TG 16:1_18:2_18:2

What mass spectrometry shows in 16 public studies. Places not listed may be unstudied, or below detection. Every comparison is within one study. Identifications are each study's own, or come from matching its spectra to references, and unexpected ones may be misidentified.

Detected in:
MIA PaCa-2 cells (Homo sapiens) [2 studies]
ear skin (Mus musculus) [2 studies]
liver (Mus musculus) [2 studies]
heart (Mus musculus) [2 studies]
head (Drosophila melanogaster) [1 study]
bone (Homo sapiens) [1 study]
PANC-1 cells (Homo sapiens) [1 study]
white adipose tissue (Homo sapiens) [1 study]
adrenal gland (Mus musculus) [1 study]
brown adipose tissue (Mus musculus) [1 study]
eye (Mus musculus) [1 study]
kidney (Mus musculus) [1 study]
skeletal muscle (Mus musculus) [1 study]
small intestine (Mus musculus) [1 study]
testis (Mus musculus) [1 study]
white adipose tissue (Mus musculus) [1 study]
lung (Mus musculus) [1 study]
lung (Mus musculus with Mycobacterium tuberculosis) [1 study]
adipose tissue (Mus musculus) [1 study]
bone marrow-derived macrophages (Mus musculus) [1 study]
blood plasma (Rattus norvegicus) [1 study]
gastrocnemius muscle (Rattus norvegicus) [1 study]
heart (Rattus norvegicus) [1 study]
kidney (Rattus norvegicus) [1 study]
lung (Rattus norvegicus) [1 study]
liver (Rattus norvegicus) [1 study]

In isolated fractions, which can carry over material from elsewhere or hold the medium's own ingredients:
heart, mitochondria (Mus musculus) [1 study]
skeletal muscle, mitochondria (Mus musculus) [1 study]
blood plasma, lipoprotein fractions (Mus musculus) [1 study]

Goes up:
bone marrow-derived macrophages from mice; LPS plus IFNγ vs untreated: 19× (n=4)

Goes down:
lung of adult female BALB/c mice; 12 weeks after Mycobacterium tuberculosis infection vs uninfected: 3× (n=5)